== Steep1, STING ER exit protein, Mus musculus ==

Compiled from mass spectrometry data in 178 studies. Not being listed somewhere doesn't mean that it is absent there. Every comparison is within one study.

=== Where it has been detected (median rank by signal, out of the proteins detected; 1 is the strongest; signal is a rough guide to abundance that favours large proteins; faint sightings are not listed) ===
BV-2 cells	rank 1700 of 8100 (1 study)
mammary xenograft tumor (Homo sapiens with Mus musculus)	rank 1900 of 8100 (1 study)
marginal zone B cells	rank 1900 of 4900 (1 study)
splenic marginal zone B cells	rank 1900 of 4900 (1 study)
B cells	rank 2300 of 6000 (3 studies, 2200 to 4600)
glomerulus	rank 2300 of 6300 (1 study)
primary neurons	rank 2800 of 9200 (1 study)
cancer-associated fibroblasts	rank 2200 of 5500 (1 study)
C2C12 cells	rank 2600 of 7200 (1 study)
colon epithelium (Mus musculus with Citrobacter rodentium)	rank 2500 of 6300 (1 study)
naive CD4+ T cells	rank 2000 of 3800 (1 study)
Th17 cells	rank 2600 of 6000 (1 study)
intestinal crypts	rank 2100 of 4100 (1 study)
lymph node T cells	rank 2800 of 7000 (1 study)
pre-B cells	rank 1800 of 3000 (2 studies, 1500 to 2100)
spleen T cells	rank 2000 of 3300 (1 study)
forearm bone	rank 2700 of 6400 (1 study)
T cells	rank 2800 of 6800 (2 studies, 2500 to 3100)
iKras PDAC cells	rank 2500 of 5100 (1 study)
tenocytes	rank 2700 of 6200 (1 study)
pancreatic cancer cells	rank 2900 of 7100 (1 study)
CD8+ T cells	rank 2900 of 6800 (10 studies, middle half 2600 to 3500)
femur	rank 2800 of 6200 (1 study)
microglia	rank 2900 of 6300 (7 studies, 1400 to 4800)
spleen B cells	rank 2800 of 5900 (2 studies, 2700 to 3000)
CD4+ T cells	rank 3100 of 7100 (6 studies, 2200 to 4300)
retina	rank 2800 of 5800 (7 studies, 1800 to 4400)
naive CD8+ T cells	rank 2600 of 4700 (2 studies, 2400 to 2700)
posterior presomitic mesoderm	rank 3200 of 7400 (1 study)
blastocyst	rank 2700 of 5200 (2 studies, 2500 to 3000)
cortical GFP-negative cells	rank 2600 of 4700 (1 study)
glomeruli	rank 3800 of 9700 (1 study)
podocytes	rank 3300 of 7400 (1 study)
activated B cells	rank 3400 of 7800 (2 studies, 3300 to 3600)
hematopoietic progenitor cells	rank 3200 of 6600 (1 study)
cortical neurons	rank 3300 of 7000 (2 studies, 1900 to 4600)
anterior presomitic mesoderm	rank 3400 of 7500 (1 study)
γδT17 cells	rank 3100 of 6100 (1 study)
mini-oocytes	rank 3100 of 6000 (1 study)
spinal cord stem cell cultures	rank 2800 of 4900 (1 study)
inhibitory forebrain neurons	rank 2400 of 3800 (1 study)
ML-1 cells	rank 3300 of 7000 (1 study)
somites	rank 3500 of 7500 (1 study)
activated splenocytes	rank 2900 of 5000 (1 study)
astrocytes	rank 3400 of 6800 (2 studies, 2900 to 3800)
CLU177 cells	rank 2600 of 4100 (1 study)
CGR8 cells	rank 3200 of 6000 (1 study)
embryonic stem cells	rank 3300 of 6100 (11 studies, middle half 3100 to 4100)
IMG microglial cells	rank 3700 of 7700 (2 studies, 2700 to 4600)
spleen	rank 3900 of 8100 (5 studies, 2100 to 5500)
mIMCD3 cells	rank 3200 of 5400 (1 study)
pancreatic cancer organoids	rank 3100 of 5100 (1 study)
peritoneal macrophages	rank 3600 of 6800 (1 study)
liver sinusoidal endothelial cells	rank 3500 of 6500 (1 study)
Pfa1 cells	rank 2800 of 4100 (1 study)
Hoxb8 progenitor cells	rank 3100 of 4800 (1 study)
muscle stem cells	rank 3400 of 5900 (2 studies, 2900 to 3900)
embryo head	rank 3800 of 7400 (1 study)
forebrain excitatory neurons	rank 3100 of 4700 (1 study)
heart	rank 3100 of 4900 (1 study)
bone marrow pro/pre-B cells	rank 2900 of 4200 (1 study)
neural retina	rank 3600 of 6200 (2 studies, 3500 to 3600)
pelvis	rank 3600 of 6100 (1 study)
cultured microglia	rank 3800 of 7000 (1 study)
Th2 cells	rank 3900 of 7200 (2 studies, 2800 to 4900)
thymus	rank 4100 of 8000 (1 study)
B16-F10 cells	rank 3900 of 7400 (1 study)
forebrain	rank 4000 of 7600 (1 study)
activated CD4+ T cells	rank 3100 of 4600 (2 studies, 3000 to 3200)
neocortex	rank 3300 of 5100 (1 study)
pancreatic epithelial cells	rank 3400 of 5400 (1 study)
embryonic fibroblasts	rank 3900 of 6900 (10 studies, middle half 3500 to 4500)
N9 microglia	rank 3700 of 6300 (1 study)
LLC cells	rank 3500 of 5500 (1 study)
natural killer cells	rank 3200 of 4600 (1 study)
cardiac outflow tract	rank 3800 of 6200 (1 study)
blood progenitor cells	rank 4400 of 8300 (1 study)
NSC-34 cells	rank 3800 of 6300 (1 study)
cytotoxic T cells	rank 4000 of 6700 (4 studies, 2900 to 4600)
kidney	rank 4600 of 8700 (2 studies, 3100 to 6100)
bone marrow-derived macrophages	rank 4100 of 7000 (4 studies, 2800 to 4800)
Hepa 1-6 cells	rank 4400 of 7800 (1 study)
fibroblasts	rank 4400 of 7900 (1 study)
immortalized bone marrow-derived macrophages	rank 4100 of 6300 (1 study)
ovary	rank 4500 of 7900 (1 study)
colon epithelial cells	rank 4400 of 7300 (2 studies, 4200 to 4500)
Ba/F3 cells	rank 3900 of 5700 (1 study)
neuroblastoma tumor	rank 4800 of 8200 (2 studies, 3900 to 5700)
liver	rank 4400 of 6900 (12 studies, middle half 3300 to 5000)
cerebellum	rank 4400 of 6900 (1 study)
brain	rank 5400 of 10000 (2 studies, 4000 to 6700)
striatum	rank 4900 of 8300 (2 studies, 4600 to 5300)
RAW264.7 cells	rank 4300 of 6200 (1 study)
mast cells	rank 4500 of 6600 (1 study)
cerebral cortex	rank 4600 of 6800 (1 study)
pluripotent stem cells	rank 4700 of 7000 (1 study)
pancreas	rank 5100 of 7900 (1 study)
intestinal epithelial cells	rank 4900 of 7300 (1 study)
lung fibroblasts	rank 4800 of 7100 (1 study)
hepatoma cells	rank 5600 of 8600 (1 study)
spinal cord macrophages	rank 5600 of 8400 (1 study)
thalamus	rank 5800 of 8800 (1 study)
lung	rank 6200 of 9400 (2 studies)

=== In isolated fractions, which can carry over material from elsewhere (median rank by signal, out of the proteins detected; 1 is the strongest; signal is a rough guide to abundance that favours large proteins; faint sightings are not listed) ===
embryonic stem cells, nuclear extract	rank 1000 of 3800 (1 study)
embryonic stem cells, chromatin	rank 1500 of 7900 (1 study)
brain microvessels, microvascular fragments	rank 2700 of 9100 (1 study)

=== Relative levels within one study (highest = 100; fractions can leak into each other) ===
fractions of neural stem cells: nucleus 100, cytosol 55, whole 50

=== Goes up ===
4F mini-oocytes (day 21) vs in vivo fully grown oocytes, in oocyte-like cells (mini-oocytes) induced in culture from mouse embryonic stem cells vs fully grown oocytes collected from ovaries of mice: 2.7-fold (n=3)
8F mini-oocytes (day 21) vs in vivo fully grown oocytes, in oocyte-like cells (mini-oocytes) induced in culture from mouse embryonic stem cells vs fully grown oocytes collected from ovaries of mice: 2-fold (n=3)

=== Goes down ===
LPS + IL-4 stimulation vs naive, in primary B cells from mouse lymph nodes, activated in culture: 1.5-fold (n=3)
activated vs naive, in primary B cells from mouse lymph nodes: 1.6-fold (n=3)
TLR9 ligand added vs none, in Rock1 knockout B cells stimulated with anti-IgM and anti-CD40, in splenic CD23+ B cells from mice, purified and stimulated in vitro: 1.3-fold (n=4)
day 4 neutrophils vs day 0 progenitors, control cells, in neutrophils differentiated from mouse Hoxb8 cells for 4 days vs mouse Hoxb8 cell-derived progenitors, before differentiation: 1.9-fold (n=3)
differentiated enterocyte-like state (Wnt inhibition with IWP-2) vs crypt-like state (Wnt stimulation with CHIR99021), in mini-gut organoids grown from mouse Lgr5+ intestinal stem cells in Matrigel: 1.9-fold (n=3)
differentiated (Wnt inhibition, IWP-2) vs crypt-like (Wnt stimulation, CHIR99021), in mini-gut organoids grown in Matrigel from mouse Lgr5+ intestinal stem cells: 1.9-fold (n=3)
Mycobacterium tuberculosis infection (MOI 5, 24 h) vs uninfected, in J774.2 mouse macrophage cells: 1.6-fold (n=3)
early diplotene vs late pachytene spermatocytes, in sorted male germ cells from mouse testis: 1.8-fold (n=3)

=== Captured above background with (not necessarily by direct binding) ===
HA-IKZF1 wild-type pull-down vs control cells pull-down, in anti-HA pull-downs from mouse B3 pre-B cells: 28-fold (n=3)
BirA*-Roquin-1 pull-down vs BirA* alone, in streptavidin pull-downs of BirA*-fusion proximity labeling in mouse embryonic fibroblasts (MEFs): 8.9-fold (n=4)
EdU pulse-chase (2 h) vs DMSO control with 2 h chase, in streptavidin pull-downs of EdU-labelled DNA-bound proteins from murine polyomavirus-infected C57 mouse embryonic fibroblasts: quantified only in Chase EdU (n=5)

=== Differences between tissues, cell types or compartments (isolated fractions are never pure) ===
nucleus vs whole cell input, in mouse neural stem cells: 2-fold higher (n=4)
nucleus vs cytosol, in mouse neural stem cells: 1.8-fold higher (n=4)